## Homo sapiens NSUN5, 28S rRNA (cytosine-C(5))-methyltransferase [Q96P11] (entries 1 to 261 of 523)

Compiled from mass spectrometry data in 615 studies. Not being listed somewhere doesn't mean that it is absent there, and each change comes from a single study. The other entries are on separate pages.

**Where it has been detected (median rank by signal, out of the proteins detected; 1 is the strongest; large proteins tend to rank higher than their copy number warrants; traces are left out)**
- MUTZ-3 cells | rank 420 of 4200 (1 study)
- Flp-In T-REx 293 cells | rank 1100 of 8300 (1 study)
- soleus muscle | rank 950 of 5800 (1 study)
- prostate cancer organoids | rank 1100 of 7100 (1 study)
- MD55A3 cells | rank 1300 of 7700 (1 study)
- cancer cell lines | rank 1200 of 6900 (2 studies, 1100 to 1300)
- NCI-H1975 cells | rank 1300 of 7900 (1 study)
- OE33 cells | rank 1100 of 5500 (1 study)
- A431 cells | rank 1400 of 8000 (2 studies, 1300 to 1500)
- JeKo-1 cells | rank 1200 of 5500 (1 study)
- AsPC-1 cells | rank 1200 of 5300 (2 studies, 540 to 1900)
- NB4 cells | rank 1200 of 4900 (2 studies, 1000 to 1300)
- KCNR cells | rank 1700 of 8700 (1 study)
- OVSAHO cells | rank 1300 of 5000 (1 study)
- SK-MEL-147 cells | rank 1700 of 8000 (1 study)
- ACH-3P cells | rank 960 of 2600 (1 study)
- SEM cells | rank 1700 of 8100 (1 study)
- SU.86.86 cells | rank 1700 of 7900 (1 study)
- SNU-C5 cells (Homo sapiens with Escherichia coli) | rank 1900 of 9100 (1 study)
- PSN1 cells | rank 1900 of 8900 (1 study)
- SW480 cells | rank 1700 of 6900 (7 studies, 1000 to 2400)
- SW1463 cells | rank 1900 of 8600 (1 study)
- KYSE-270 cells | rank 1800 of 8300 (1 study)
- trophectoderm-like cells | rank 1900 of 8600 (1 study)
- NCI-H929 cells | rank 1900 of 8500 (1 study)
- PLB-985 cells | rank 1600 of 5900 (1 study)
- RS4;11 cells | rank 1600 of 5800 (1 study)
- lymphoma cell lines | rank 2000 of 9100 (1 study)
- HMy2.C1R cells | rank 1800 of 7700 (1 study)
- BLM cells | rank 1900 of 7700 (1 study)
- LS180 cells | rank 2300 of 11000 (1 study)
- cultured cancer cells | rank 2000 of 8300 (1 study)
- KG-1 cells | rank 1700 of 6000 (1 study)
- MelJuSo cells | rank 1800 of 6700 (1 study)
- D283 Med cells | rank 2200 of 9600 (1 study)
- IGROV1 cells | rank 1600 of 5200 (1 study)
- SW480 and SW620 cells | rank 1400 of 3700 (1 study)
- MEL202 R625G-DEG cells | rank 2100 of 7900 (1 study)
- CD4+ T cells | rank 2000 of 7700 (3 studies, 1700 to 3500)
- SNU-C5 cells | rank 2100 of 8000 (1 study)
- SW620 cells | rank 1900 of 6500 (5 studies, 1700 to 2200)
- GP2d cells | rank 1800 of 6200 (1 study)
- ML-2 cells | rank 1800 of 5800 (1 study)
- HFFF-TERT fibroblasts (Homo sapiens with Human betaherpesvirus 5) | rank 2100 of 7800 (1 study)
- HL-60 cells | rank 1800 of 5500 (4 studies, 780 to 3400)
- Jurkat cells | rank 1900 of 6700 (12 studies, middle half 1700 to 2200)
- NT2-D1 cells | rank 1700 of 4800 (1 study)
- SK-MEL-2 cells | rank 1900 of 6600 (1 study)
- A549 cells (Homo sapiens with Human adenovirus C serotype 5) | rank 1800 of 5600 (1 study)
- VL-17A cells | rank 1900 of 6100 (1 study)
- induced pluripotent stem cells | rank 2100 of 7700 (15 studies, middle half 1600 to 2600)
- RC-K8 cells | rank 2100 of 7800 (1 study)
- cervical squamous cell carcinoma cells | rank 1900 of 6300 (1 study)
- epithelial cells | rank 1300 of 2900 (1 study)
- PL-21 cells | rank 1900 of 5700 (1 study)
- RKO cells | rank 1800 of 5600 (8 studies, middle half 1600 to 2100)
- B cells | rank 1700 of 4900 (2 studies, 1600 to 1800)
- SKM-1 cells | rank 1900 of 6000 (1 study)
- HCT-15 cells | rank 1800 of 5400 (1 study)
- CHP-212 cells | rank 1100 of 1900 (1 study)
- OV81.2 cells | rank 2100 of 7200 (1 study)
- KM12C cells | rank 2100 of 6800 (1 study)
- MCF7 and T47D cells | rank 2200 of 7400 (1 study)
- BT-474 cells | rank 2000 of 6100 (3 studies, 2000 to 2400)
- hESC-derived organoids | rank 2200 of 7200 (1 study)
- A549 cells (Homo sapiens with Simian adenovirus Y25 with Severe acute respiratory syndrome coronavirus 2) | rank 2100 of 6400 (1 study)
- A549-hACE2 cells (Homo sapiens with Severe acute respiratory syndrome coronavirus 2) | rank 2100 of 6700 (1 study)
- NCI-H1568 cells | rank 2200 of 7200 (1 study)
- THP-1 cells (Homo sapiens with Mycobacterium marinum) | rank 1400 of 3100 (1 study)
- MOLT-4 cells | rank 1900 of 5600 (2 studies, 1700 to 2200)
- fibroblasts (Homo sapiens with Human betaherpesvirus 5) | rank 2200 of 6900 (1 study)
- DAOY cells | rank 2000 of 5900 (2 studies, 1700 to 2400)
- T-ALL cells | rank 1800 of 4800 (2 studies, 800 to 2900)
- LP-1 cells | rank 2400 of 8100 (1 study)
- IMR-32 cells | rank 1500 of 3200 (1 study)
- JJN-3 cells | rank 2500 of 8400 (1 study)
- EBC-1 cells | rank 2300 of 7100 (1 study)
- colorectal cancer organoids | rank 2200 of 6300 (2 studies, 2000 to 2300)
- LNCaP AI cells | rank 2200 of 6700 (1 study)
- OV231 cells | rank 2300 of 7200 (1 study)
- MAST109 cells | rank 2600 of 8700 (1 study)
- U937 cells | rank 2100 of 5800 (5 studies, 1700 to 3000)
- bone marrow mesenchymal stem cells | rank 2000 of 5500 (2 studies, 600 to 3500)
- HCT116 cells | rank 2100 of 5600 (30 studies, middle half 1700 to 2400)
- A549-hACE2 cells | rank 2300 of 6700 (1 study)
- bone marrow plasma cells | rank 1700 of 3900 (1 study)
- K562 cells | rank 2200 of 6100 (21 studies, middle half 1500 to 2600)
- HUVEC-CS cells | rank 2100 of 5900 (1 study)
- cultured breast cell line | rank 2300 of 6900 (1 study)
- iPSC-derived midbrain progenitor cells | rank 2300 of 6700 (1 study)
- SD-1 cells | rank 2100 of 5700 (1 study)
- low-density neutrophils | rank 1600 of 3200 (1 study)
- MM6 cells | rank 2200 of 5900 (1 study)
- MIA PaCa-2 cells | rank 2200 of 6100 (7 studies, 1200 to 3200)
- LS1034 cells | rank 2500 of 7900 (1 study)
- SW1990 cells | rank 2400 of 7000 (1 study)
- iPSC-derived neurons | rank 2400 of 7500 (4 studies, 1500 to 5000)
- PEO1 cells | rank 2200 of 6300 (1 study)
- Caco-2 cells | rank 2100 of 5700 (4 studies, 1400 to 3300)
- urothelial cells (Homo sapiens with BK polyomavirus) | rank 2500 of 7500 (1 study)
- embryoid bodies | rank 2400 of 7200 (1 study)
- JHOC-5 cells | rank 2400 of 6900 (2 studies, 1900 to 2800)
- giant cell tumor of bone cells | rank 2400 of 7000 (1 study)
- MM.1S cells | rank 2200 of 5600 (6 studies, 1600 to 3000)
- 451Lu cells | rank 1800 of 4000 (1 study)
- Mono-Mac-6 cells | rank 2200 of 6000 (1 study)
- naive pluripotent stem cells | rank 1900 of 4300 (1 study)
- H1299 cells | rank 2500 of 7500 (2 studies, 1800 to 3200)
- HT-1080 cells | rank 2600 of 8200 (3 studies, 2500 to 2900)
- MCF-7 cells | rank 2300 of 6400 (18 studies, middle half 2000 to 2600)
- MOLM-13 cells | rank 2000 of 4800 (4 studies, 950 to 2900)
- KM12 cells | rank 2200 of 5500 (2 studies, 2100 to 2200)
- SCaBER cells | rank 2100 of 5400 (1 study)
- Kasumi-1 cells | rank 2300 of 5900 (1 study)
- Ramos cells | rank 2200 of 5500 (4 studies, 1800 to 3100)
- SK-MEL-239 cells | rank 2000 of 4700 (1 study)
- U1 cells (Homo sapiens with Human immunodeficiency virus 1) | rank 2400 of 6400 (1 study)
- COR-L24 cells | rank 2800 of 8500 (1 study)
- MNT-1 cells | rank 2300 of 5800 (2 studies, 1400 to 3200)
- OCI-Ly1 cells | rank 2700 of 7900 (1 study)
- CaOV3 cells | rank 2100 of 5000 (1 study)
- A375 cells | rank 2300 of 6100 (11 studies, middle half 1900 to 2800)
- renal proximal tubular epithelial cells | rank 2600 of 7500 (1 study)
- renal proximal tubular epithelial cells (Homo sapiens with BK polyomavirus) | rank 2600 of 7500 (1 study)
- K029A cells | rank 2400 of 6600 (1 study)
- OCI-AML3 cells | rank 2200 of 5100 (2 studies, 2100 to 2200)
- ES-2 cells | rank 2100 of 4800 (1 study)
- Huh7 cells (Homo sapiens with Severe acute respiratory syndrome coronavirus 2) | rank 2400 of 5900 (2 studies, 1400 to 3300)
- HaCaT cells | rank 2800 of 8400 (3 studies, 2300 to 3100)
- NALM-6 cells | rank 2800 of 8100 (1 study)
- naive T cells | rank 2300 of 5400 (1 study)
- KM12SM cells | rank 2500 of 6700 (1 study)
- RH36 cells | rank 2000 of 4300 (1 study)
- OCI-AML5 cells | rank 2400 of 5900 (1 study)
- AMO-1 cells | rank 1900 of 3900 (2 studies, 1300 to 2600)
- A549 cells | rank 2600 of 6900 (21 studies, middle half 2400 to 3200)
- urothelial cells | rank 2700 of 7500 (1 study)
- LM3 cells | rank 2300 of 5300 (1 study)
- U2OS cells | rank 2400 of 5900 (16 studies, middle half 2100 to 3000)
- H460 cells | rank 2200 of 4800 (2 studies, 1600 to 2700)
- MV4-11 cells | rank 2600 of 7000 (4 studies, 2500 to 2700)
- pancreatic cancer cells | rank 2500 of 6300 (3 studies, 1400 to 2800)
- RD cells | rank 2800 of 7700 (2 studies, 2500 to 3100)
- Mast97 cells | rank 3000 of 8700 (1 study)
- MFM223 and MDA-MB-231 cells | rank 2700 of 6900 (1 study)
- RPMI-8226 cells | rank 2500 of 6200 (2 studies, 1400 to 3600)
- OECM-1 cells | rank 2600 of 6700 (1 study)
- HT-29 cells | rank 2700 of 7100 (6 studies, 1400 to 3500)
- memory T cells | rank 2400 of 5500 (1 study)
- SIG-M5 cells | rank 2500 of 5800 (1 study)
- osteosarcoma cells | rank 2700 of 7100 (1 study)
- induced hepatocytes | rank 2500 of 5900 (1 study)
- Huh7 cells | rank 2800 of 7400 (9 studies, middle half 2500 to 3300)
- SNU-423 cells | rank 2600 of 6600 (1 study)
- HFFF2 cells (Homo sapiens with Human betaherpesvirus 5) | rank 2700 of 6800 (1 study)
- 22Rv1 cells | rank 2300 of 5200 (7 studies, 1900 to 2800)
- UT-7 cells | rank 2500 of 5900 (1 study)
- chronic lymphocytic leukemia cells | rank 2000 of 3600 (2 studies, 1800 to 2100)
- A1847 cells | rank 2200 of 4400 (1 study)
- neural progenitor cells | rank 2800 of 7500 (2 studies, 1900 to 3700)
- prostate tumor orthograft (Homo sapiens with Mus musculus) | rank 1800 of 3000 (1 study)
- Huh7 cells (Homo sapiens with MERS coronavirus) | rank 2700 of 6900 (1 study)
- SK-N-BE(2) cells (Homo sapiens with Human alphaherpesvirus 3) | rank 2500 of 5600 (1 study)
- iPSC-derived cardiomyocytes | rank 3100 of 8600 (2 studies, 2600 to 3500)
- MDA-MB-468 cells | rank 2700 of 6700 (3 studies, 2500 to 3200)
- A-498 cells | rank 2900 of 7400 (1 study)
- CD34+ hematopoietic stem/progenitor cells | rank 2800 of 7000 (1 study)
- N/TERT-1 keratinocytes | rank 2800 of 6900 (1 study)
- peripheral blood leukemia cells | rank 2600 of 5600 (3 studies, 2500 to 2700)
- HepG2 cells | rank 2800 of 6700 (17 studies, middle half 2500 to 3200)
- SK-MEL-28 cells | rank 2900 of 7000 (2 studies, 2000 to 3700)
- LNCaP cells | rank 2700 of 6300 (5 studies, 1700 to 4500)
- EGI-1 cells | rank 2600 of 5800 (1 study)
- fibroblasts (Homo sapiens with human cytomegalovirus) | rank 2800 of 6600 (1 study)
- OCI-AML2 cells | rank 2500 of 5200 (2 studies, 2000 to 3000)
- HCCLM3 cells | rank 2600 of 5800 (1 study)
- SH-SY5Y cells | rank 3100 of 8000 (10 studies, middle half 2400 to 3400)
- ChiPS4 cells | rank 2200 of 3900 (1 study)
- T47D cells | rank 2600 of 5600 (3 studies, 2300 to 3300)
- NIH:OVCAR-3 cells | rank 2400 of 4900 (1 study)
- A549 cells (Homo sapiens with Influenza B virus) | rank 2500 of 5300 (1 study)
- iPS cells | rank 2300 of 4300 (3 studies, 2200 to 2400)
- EOL-1 cells | rank 2700 of 5900 (1 study)
- Burkitt lymphoma tumor | rank 2400 of 4900 (1 study)
- bladder cancer cell lines | rank 2400 of 4900 (1 study)
- Flp-In 293 cells | rank 3100 of 7700 (1 study)
- SW1710 cells | rank 1800 of 2500 (1 study)
- A549 cells (Homo sapiens with Influenza A virus) | rank 3000 of 7100 (4 studies, 2500 to 5400)
- LS174T cells | rank 2400 of 4700 (2 studies, 2300 to 2600)
- low-grade serous ovarian carcinoma cell lines | rank 2600 of 5500 (1 study)
- 2102Ep cells | rank 2000 of 3200 (1 study)
- peripheral blood AML blasts | rank 2600 of 5500 (1 study)
- SK-N-BE(2) cells | rank 2900 of 6600 (2 studies, 2500 to 3200)
- HEL92.1.7 cells | rank 2700 of 5800 (1 study)
- SK-OV-3 cells | rank 2500 of 4900 (1 study)
- Panc-1 cells | rank 3000 of 7200 (4 studies, 2200 to 3800)
- intrahepatic cholangiocarcinoma cell lines | rank 1900 of 2700 (1 study)
- MDA-MB-231-LM2 cells | rank 2700 of 5600 (1 study)
- OMM2.3 cells | rank 2100 of 3300 (1 study)
- tumor pericytes | rank 2700 of 5600 (1 study)
- SUM159PT cells | rank 2700 of 5600 (5 studies, 940 to 3600)
- gastric cancer cell lines | rank 3100 of 7500 (1 study)
- MCF10A cells | rank 3100 of 7200 (5 studies, 1900 to 3700)
- prostate cancer cells | rank 3300 of 8400 (2 studies, 2200 to 4400)
- T24 cells | rank 3200 of 7700 (2 studies, 2800 to 3600)
- HEK293T cells | rank 2900 of 6400 (26 studies, middle half 2500 to 3400)
- HPAF-II cells | rank 2600 of 4900 (1 study)
- HAP1 cells | rank 3100 of 7100 (9 studies, middle half 2500 to 3300)
- acute myeloid leukemia cells | rank 2400 of 4300 (1 study)
- HFFF-TERT fibroblasts (Homo sapiens with human cytomegalovirus) | rank 2800 of 5800 (1 study)
- olfactory neuroepithelial cells | rank 2000 of 2900 (1 study)
- TIG-3 cells | rank 3000 of 6700 (1 study)
- CD3+ T cells | rank 2100 of 3100 (1 study)
- THP-1 cells | rank 2900 of 5900 (12 studies, middle half 1900 to 3000)
- SW48 cells | rank 2200 of 3400 (1 study)
- HEK293 cells | rank 3100 of 7000 (33 studies, middle half 2700 to 3500)
- Huh7 cells (Homo sapiens with SARS coronavirus) | rank 3000 of 6500 (1 study)
- SNU-387 cells | rank 3000 of 6300 (2 studies, 2800 to 3200)
- GAMG cells | rank 3100 of 7000 (2 studies, 2700 to 3600)
- KG-1a cells | rank 2900 of 6000 (1 study)
- blastocyst | rank 2900 of 5800 (1 study)
- imBMEP-A cells | rank 2200 of 3500 (1 study)
- iPSC-derived neuronal cells | rank 3300 of 7600 (1 study)
- MDA-MB-231 cells | rank 3000 of 6300 (14 studies, middle half 2600 to 3300)
- OVCAR-3 cells | rank 3500 of 8700 (2 studies, 3400 to 3700)
- PNT1A cells | rank 2800 of 5300 (1 study)
- NCI-H2030 cells | rank 2900 of 5600 (2 studies, 2800 to 2900)
- T cells | rank 2600 of 4800 (4 studies, 1700 to 3300)
- foreskin fibroblasts | rank 3200 of 7200 (1 study)
- Hep3B2.1-7 cells | rank 3100 of 6600 (1 study)
- melanoma cells | rank 3300 of 7400 (1 study)
- fibroblasts (Homo sapiens with Murine respirovirus) | rank 3300 of 7300 (1 study)
- KM12L4a cells | rank 2900 of 5600 (1 study)
- NCI-H660 cells | rank 3800 of 9500 (1 study)
- SCC13 cells | rank 2600 of 4400 (1 study)
- QBI-293 cells | rank 3200 of 7000 (1 study)
- H9 embryonic stem cells | rank 2600 of 4600 (1 study)
- A2780 cells | rank 3300 of 7300 (3 studies, 1800 to 3600)
- KURAMOCHI cells | rank 2800 of 5100 (1 study)
- PC-3 cells | rank 3100 of 6400 (7 studies, 2100 to 5000)
- THP-1 macrophages (Homo sapiens with Vaccinia virus) | rank 3300 of 7200 (1 study)
- SK-BR-3 cells | rank 3000 of 5700 (2 studies, 2000 to 3900)
- GSC456 glioblastoma stem cells | rank 3300 of 7000 (1 study)
- colon cancer cells | rank 3100 of 6100 (1 study)
- 293T cells | rank 3400 of 7600 (1 study)
- Ishikawa cells | rank 3300 of 6800 (1 study)
- 293T cells (Homo sapiens with Severe acute respiratory syndrome coronavirus 2) | rank 3500 of 7600 (1 study)
- HaCaT cells (Homo sapiens with Human alphaherpesvirus 1) | rank 3000 of 5800 (1 study)
- fibroblasts | rank 3400 of 7000 (4 studies, 3200 to 4300)
- iPSC-derived cardiac cells | rank 3300 of 6800 (1 study)
- ovarian clear cell carcinoma cells | rank 3100 of 6100 (1 study)
- THP-1 cells (Homo sapiens with Semliki Forest virus) | rank 2800 of 4900 (1 study)
- neural stem cells | rank 3700 of 8400 (2 studies, 3600 to 3900)
- A375R cells | rank 3000 of 5600 (1 study)
- A549-ACE2 cells | rank 3100 of 6000 (2 studies, 2700 to 3600)
- CD34+ bone marrow cells | rank 2600 of 4100 (1 study)
- A431/CCKBR cells | rank 2400 of 3500 (1 study)
- DLD-1 cells | rank 3600 of 7800 (4 studies, 2900 to 4300)
- kidney tubular epithelial cells | rank 4000 of 9200 (1 study)
- OVCAR-8 cells | rank 3300 of 6300 (2 studies, 3100 to 3500)
- HepAD38 cells | rank 2700 of 4400 (1 study)